Mrto4, Ribosome assembly factor mrt4, Rattus norvegicus

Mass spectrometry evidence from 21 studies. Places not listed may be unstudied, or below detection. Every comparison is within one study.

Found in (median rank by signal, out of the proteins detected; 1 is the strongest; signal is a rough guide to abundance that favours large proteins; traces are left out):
• heart primordium  #680 of 7200 (1 study)
• primitive heart tube  #940 of 7100 (1 study)
• R28 cells  #1000 of 4200 (1 study)
• cultured neuronal cells  #2100 of 6300 (1 study)
• RCS cells  #1600 of 3400 (1 study)
• astrocytes  #1800 of 3700 (1 study)
• INS-1 cells  #2200 of 5000 (1 study)
• oligodendrocyte precursor cells  #1900 of 3400 (1 study)
• NR8383 cells  #2500 of 6000 (1 study)
• atrial cardiomyocytes  #2400 of 4400 (1 study)
• bone marrow mesenchymal stromal cells  #3100 of 7300 (1 study)
• prostate  #2300 of 3900 (1 study)
• spinal cord  #3200 of 7100 (1 study)
• cardiomyocytes  #2600 of 4700 (2 studies, 2500 to 2800)
• thymus  #2400 of 3800 (1 study)
• PC12 cells  #2500 of 3900 (1 study)
• INS-1E cells  #4100 of 10000 (1 study)
• kidney tubules  #3400 of 5900 (1 study)
• neurointermediate lobe of pituitary  #3900 of 7000 (1 study)
• glomerulus  #3800 of 6200 (1 study)

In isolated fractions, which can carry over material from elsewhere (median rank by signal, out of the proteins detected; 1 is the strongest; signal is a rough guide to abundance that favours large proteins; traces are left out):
• INS-1E cells, nucleus  #1900 of 9300 (1 study)

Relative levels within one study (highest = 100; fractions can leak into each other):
• fractions of INS-1E cells: nucleus 100, whole 28, membranes 19, cytoplasm 10

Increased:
• bile acid diet (1% w/w, 10 days) vs control diet — colonic epithelial cells isolated from male Wistar Munich rats — 1.4× (n=5)
• Tbx18 transduction vs GFP transduction — neonatal rat ventricular myocytes in culture — 1.4× (n=5)

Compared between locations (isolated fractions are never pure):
• cytoplasm vs total lysate — Rattus norvegicus INS-1E cells — 3.6× lower (n=3)
• membrane fraction vs total lysate — Rattus norvegicus INS-1E cells — 1.8× lower (n=3)
• nucleus vs total lysate — Rattus norvegicus INS-1E cells — 3.4× higher (n=3)